## Drosophila melanogaster Dmel\CG9578 TIP41-like protein

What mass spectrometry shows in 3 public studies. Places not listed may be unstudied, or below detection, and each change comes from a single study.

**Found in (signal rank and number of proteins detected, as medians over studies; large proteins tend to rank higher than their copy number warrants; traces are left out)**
• prepupa — no. 3300 of 6900 (1 study)
• testis — no. 3200 of 5700 (1 study)
• larva — no. 3100 of 5000 (1 study)
• S2R+ cells — no. 2900 of 4300 (1 study)